# Homo sapiens Rap guanine nucleotide exchange factor 6 (RAPGEF6) (entries 1 to 153 of 306)

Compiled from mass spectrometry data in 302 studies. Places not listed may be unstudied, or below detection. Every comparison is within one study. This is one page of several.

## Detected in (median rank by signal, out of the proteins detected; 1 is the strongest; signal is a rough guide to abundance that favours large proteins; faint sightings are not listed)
- myotubes	no. 130 of 4800 (1 study)
- LM2 cells	no. 1100 of 7400 (1 study)
- NALM-6 cells	no. 1300 of 8100 (1 study)
- RCC4 cells	no. 1200 of 6300 (1 study)
- RC-K8 cells	no. 1500 of 7800 (1 study)
- KBM-7 cells	no. 1500 of 7500 (1 study)
- cultured breast cell line	no. 1600 of 6900 (1 study)
- OCI-Ly1 cells	no. 1700 of 7900 (1 study)
- MDA-MB-231-LM2 cells	no. 1500 of 5600 (1 study)
- D283 Med cells	no. 2000 of 9600 (1 study)
- cancer-associated fibroblasts	no. 1700 of 6700 (2 studies, 1700 to 1800)
- MelJuSo cells	no. 2000 of 6700 (1 study)
- JJN-3 cells	no. 2300 of 8400 (1 study)
- GP2d cells	no. 2000 of 6200 (1 study)
- NCI-H929 cells	no. 2400 of 8500 (1 study)
- soleus muscle	no. 2100 of 5800 (1 study)
- naive T cells	no. 2000 of 5400 (1 study)
- SNU-C5 cells (Homo sapiens with Escherichia coli)	no. 2600 of 9100 (1 study)
- SNU-C5 cells	no. 2500 of 8000 (1 study)
- memory T cells	no. 2100 of 5500 (1 study)
- blood neutrophils	no. 1900 of 4200 (4 studies, 1000 to 2200)
- parietal cortex	no. 1900 of 3700 (1 study)
- SK-BR-3 cells	no. 2400 of 5600 (1 study)
- occipital cortex	no. 2000 of 3800 (1 study)
- peripheral blood mononuclear cells	no. 2500 of 5900 (3 studies, 2200 to 3000)
- HFFF-TERT fibroblasts	no. 2700 of 6900 (2 studies, 2300 to 3200)
- iPSC-derived neurons	no. 3000 of 8200 (2 studies, 2700 to 3300)
- Panc 10.05 cells	no. 2400 of 5500 (1 study)
- frontal cortex	no. 2400 of 5300 (2 studies, 1300 to 3500)
- HFFF-TERT fibroblasts (Homo sapiens with Vaccinia virus)	no. 2800 of 6900 (2 studies, 2400 to 3200)
- CD34+ hematopoietic stem/progenitor cells	no. 2800 of 7000 (1 study)
- Calu-3 cells (Homo sapiens with Severe acute respiratory syndrome coronavirus 2)	no. 3000 of 7400 (2 studies, 1900 to 4000)
- THP-1 macrophages	no. 2900 of 7100 (1 study)
- SK-MEL-28 cells	no. 3600 of 11000 (1 study)
- TEX cells	no. 2800 of 6800 (1 study)
- THP-1 macrophages (Homo sapiens with Vaccinia virus)	no. 3000 of 7200 (1 study)
- cancer cell lines	no. 2900 of 6900 (2 studies, 1600 to 4300)
- Ewing sarcoma cells	no. 3000 of 7300 (1 study)
- mesangial cells	no. 2900 of 6800 (1 study)
- 1321N1 cells	no. 3700 of 11000 (1 study)
- fibroblasts	no. 3100 of 7300 (1 study)
- Ramos cells	no. 2900 of 6600 (3 studies, 1000 to 3000)
- fibroblasts (Homo sapiens with Murine respirovirus)	no. 3100 of 7300 (1 study)
- U937 cells	no. 3000 of 6800 (2 studies, 2200 to 3900)
- DLD-1 cells	no. 3000 of 6600 (3 studies, 2300 to 5400)
- BT-549 cells	no. 3100 of 7000 (3 studies, 2300 to 4800)
- T47D cells	no. 2600 of 5200 (2 studies, 2100 to 3200)
- cervical squamous cell carcinoma cells	no. 2900 of 6300 (1 study)
- MIA PaCa-2 cells	no. 3000 of 6500 (2 studies)
- HCT116 cells	no. 3300 of 7800 (7 studies, 1500 to 5800)
- MDA-MB-468 cells	no. 3400 of 8200 (2 studies, 2100 to 4700)
- LS180 cells	no. 4000 of 11000 (1 study)
- CD4+CCR6+ T cells	no. 2700 of 5000 (1 study)
- BT-474 cells	no. 2900 of 5600 (3 studies, 2800 to 6700)
- A673 cells	no. 3000 of 5900 (2 studies, 2800 to 3100)
- VCaP cells	no. 3300 of 7100 (1 study)
- neutrophils	no. 2500 of 4100 (2 studies, 1800 to 3200)
- WM239A cells	no. 3300 of 7200 (1 study)
- K562 cells	no. 3400 of 7400 (10 studies, middle half 3000 to 4100)
- embryonic stem cells	no. 3800 of 9300 (2 studies, 3700 to 3900)
- ovarian clear cell carcinoma cells	no. 3100 of 6100 (1 study)
- A549-hACE2 cells (Homo sapiens with Severe acute respiratory syndrome coronavirus 2)	no. 3300 of 6700 (1 study)
- AsPC-1 cells	no. 3300 of 6700 (1 study)
- OVCAR-8 cells	no. 3200 of 6300 (2 studies, 3100 to 3400)
- GAMG cells	no. 3400 of 7000 (2 studies, 3100 to 3600)
- U2OS cells	no. 3600 of 7700 (6 studies, 2700 to 4900)
- SUM159PT cells	no. 3200 of 6000 (2 studies, 2100 to 4200)
- T-ALL cells	no. 3500 of 7500 (1 study)
- A549-hACE2 cells	no. 3400 of 6700 (1 study)
- skeletal muscle	no. 2900 of 5100 (1 study)
- temporal lobe	no. 2500 of 3800 (1 study)
- LNCaP AI cells	no. 3400 of 6700 (1 study)
- mesenchymal stem cells	no. 3500 of 7200 (2 studies, 3300 to 3700)
- bone marrow mesenchymal stromal cells	no. 3200 of 5800 (1 study)
- foreskin fibroblasts	no. 3600 of 7200 (1 study)
- HaCaT cells (Homo sapiens with Human alphaherpesvirus 1)	no. 3200 of 5800 (1 study)
- TIG-3 cells	no. 3400 of 6700 (1 study)
- MDA-MB-231 cells	no. 3500 of 6700 (10 studies, middle half 2500 to 4300)
- Jurkat cells	no. 3700 of 7500 (9 studies, middle half 2300 to 4600)
- pleura	no. 3200 of 5500 (1 study)
- SH-SY5Y cells	no. 4100 of 8900 (6 studies, 540 to 5600)
- Kasumi-1 cells	no. 3100 of 5000 (2 studies, 2500 to 3700)
- HT-29 cells	no. 4000 of 8300 (4 studies, 1800 to 6200)
- colorectal tumor	no. 3900 of 8000 (2 studies, 1800 to 6000)
- KM12 cells	no. 3200 of 5500 (2 studies, 2600 to 3900)
- SW620 cells	no. 3900 of 7900 (1 study)
- MM.1S cells	no. 3700 of 6900 (4 studies, 1700 to 4500)
- MCF-7 cells	no. 3600 of 6600 (9 studies, middle half 3400 to 4700)
- MD55A3 cells	no. 3900 of 7700 (1 study)
- Huh7 cells	no. 4300 of 9200 (2 studies, 3800 to 4800)
- colon cancer cells	no. 3500 of 6100 (1 study)
- induced pluripotent stem cells	no. 4000 of 7800 (6 studies, 2800 to 5500)
- MCF7 and T47D cells	no. 3900 of 7400 (1 study)
- HEK293T cells	no. 3900 of 7300 (17 studies, middle half 3300 to 4800)
- A549 cells	no. 4000 of 7700 (12 studies, middle half 3700 to 4900)
- induced neurons	no. 4000 of 7800 (2 studies, 3200 to 4900)
- OCI-AML5 cells	no. 3500 of 5900 (1 study)
- HFFF-TERT fibroblasts (Homo sapiens with Human betaherpesvirus 5)	no. 3800 of 7000 (2 studies, 3700 to 4000)
- iPSC-derived microglia	no. 3700 of 6500 (1 study)
- LP-1 cells	no. 4200 of 8100 (1 study)
- OPM-2 cells	no. 4200 of 8100 (1 study)
- MOLM-13 cells	no. 4000 of 7600 (2 studies, 3600 to 4500)
- 1BR3-hTERT cells	no. 4000 of 7400 (1 study)
- HPAC cells	no. 3600 of 6100 (1 study)
- AML cells	no. 3700 of 6200 (2 studies, 2800 to 4500)
- A375 cells	no. 3800 of 6500 (8 studies, middle half 3100 to 4000)
- A549 cells (Homo sapiens with Influenza A virus)	no. 4400 of 8800 (2 studies, 3900 to 4900)
- lymphoma cell lines	no. 4500 of 9100 (1 study)
- cultured cancer cells	no. 4300 of 8300 (1 study)
- PSN1 cells	no. 4400 of 8900 (1 study)
- OCI-AML2 cells	no. 3700 of 6100 (1 study)
- RS4;11 cells	no. 3600 of 5800 (1 study)
- SNU-423 cells	no. 3900 of 6600 (1 study)
- KM12L4a cells	no. 3600 of 5600 (1 study)
- placenta barrier model	no. 4000 of 7000 (1 study)
- Ishikawa cells	no. 3900 of 6800 (1 study)
- synovial fibroblasts	no. 3700 of 6000 (1 study)
- retinal pigment epithelium	no. 4100 of 7100 (1 study)
- MOLT-4 cells	no. 3800 of 6100 (1 study)
- HepG2 cells	no. 4200 of 7400 (10 studies, middle half 3200 to 4800)
- THP-1 cells	no. 3800 of 6100 (5 studies, 3400 to 3900)
- PLB-985 cells	no. 3700 of 5900 (1 study)
- SIG-M5 cells	no. 3700 of 5800 (1 study)
- HEK293 cells	no. 4300 of 7700 (18 studies, middle half 3700 to 4700)
- T-REx-293 cells	no. 4600 of 8900 (1 study)
- embryoid bodies	no. 4200 of 7200 (1 study)
- OV81.2 cells	no. 4200 of 7200 (1 study)
- HAP1 cells	no. 4200 of 7100 (5 studies, 2400 to 4500)
- MM6 cells	no. 3800 of 5900 (1 study)
- glioblastoma cells	no. 4700 of 8700 (2 studies, 2600 to 6700)
- kidney	no. 4000 of 6400 (1 study)
- HEL92.1.7 cells	no. 3800 of 5800 (1 study)
- dermal microvascular endothelial cells	no. 4100 of 6500 (1 study)
- A-498 cells	no. 4300 of 7400 (1 study)
- SW480 cells	no. 4500 of 7900 (5 studies, 3700 to 5800)
- OCI-AML3 cells	no. 3900 of 6000 (1 study)
- 293T cells	no. 4400 of 7600 (1 study)
- 293T cells (Homo sapiens with Severe acute respiratory syndrome coronavirus 2)	no. 4400 of 7600 (1 study)
- KM12SM cells	no. 4200 of 6700 (1 study)
- OECM-1 cells	no. 4200 of 6700 (1 study)
- HMC3 cells	no. 4600 of 8100 (2 studies, 4100 to 5200)
- Flp-In T-REx 293 cells	no. 4700 of 8300 (1 study)
- hTERT RPE-1 cells	no. 4600 of 7800 (2 studies, 3300 to 5900)
- GSC456 glioblastoma stem cells	no. 4300 of 7000 (1 study)
- mammary xenograft tumor (Homo sapiens with Mus musculus)	no. 4700 of 8100 (1 study)
- T24 cells	no. 4600 of 7700 (2 studies, 3900 to 5300)
- sperm	no. 4300 of 6800 (2 studies, 3200 to 5400)
- Mono-Mac-6 cells	no. 4000 of 6000 (1 study)
- pancreatic cancer cells	no. 4400 of 7000 (2 studies, 4200 to 4600)
- HFFF-TERT fibroblasts (Homo sapiens with human cytomegalovirus)	no. 4000 of 5800 (1 study)
- trophectoderm-like cells	no. 4900 of 8600 (1 study)
- DAOY cells	no. 4400 of 7000 (1 study)
- SK-MEL-2 cells	no. 4300 of 6600 (1 study)